copz-1 – Probable coatomer subunit zeta in Caenorhabditis elegans

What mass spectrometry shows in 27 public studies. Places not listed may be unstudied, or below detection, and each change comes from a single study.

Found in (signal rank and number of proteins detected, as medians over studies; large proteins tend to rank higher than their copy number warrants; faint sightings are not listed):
  L4 larva: no. 680 of 6000 (1 study)
  whole body: no. 1100 of 5100 (6 studies, 640 to 2200)
  whole animal: no. 1200 of 4700 (4 studies, 870 to 1400)
  whole organism: no. 1300 of 3800 (5 studies, 640 to 1600)
  embryo: no. 990 of 1900 (1 study)
  young adult: no. 1700 of 5200 (2 studies, 1600 to 1800)
  adult worm: no. 1100 of 2100 (1 study)
  gravid adult: no. 1500 of 3400 (1 study)
  larva: no. 1500 of 3300 (1 study)
  intestine: no. 1400 of 2100 (1 study)
  dauer larva: no. 1800 of 3100 (1 study)
  gonad: no. 1600 of 2500 (1 study)

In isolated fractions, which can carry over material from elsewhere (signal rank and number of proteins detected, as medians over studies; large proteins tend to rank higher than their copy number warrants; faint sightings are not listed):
  L4 larva, mitochondria: no. 600 of 5900 (1 study)

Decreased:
  adult day 10 vs adult day 1 — single whole adult Caenorhabditis elegans worms — 1.7-fold (n=10)
  adult day 5 vs adult day 1 — single whole adult Caenorhabditis elegans worms — 1.6-fold (n=11)
  day 6 vs day 0, wild type — insoluble protein aggregates from Caenorhabditis elegans — 1.9-fold (n=3)

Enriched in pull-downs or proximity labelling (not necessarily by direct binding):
  MSTR-1::TurboID pull-down vs wild-type N2 (no TurboID) — streptavidin pull-downs from L4-stage Caenorhabditis elegans worms grown on OP50 with biotin at 25 C — quantified only in MSTR-1 TurboID (n=3)
  GCN-1 pull-down vs N2 control — GFP-Trap pull-downs from Caenorhabditis elegans — quantified only in GCN-1 IP (n=3)
  DAF-16::TurboID pull-down vs control line pull-down, wild-type background — streptavidin pull-downs of biotinylated proteins from whole Caenorhabditis elegans animals — 36-fold (n=3)
  ENDU-2::EGFP pull-down vs control pull-down — anti-GFP immunoprecipitates from Caenorhabditis elegans animals — quantified only in ENDU-2 IP (n=2)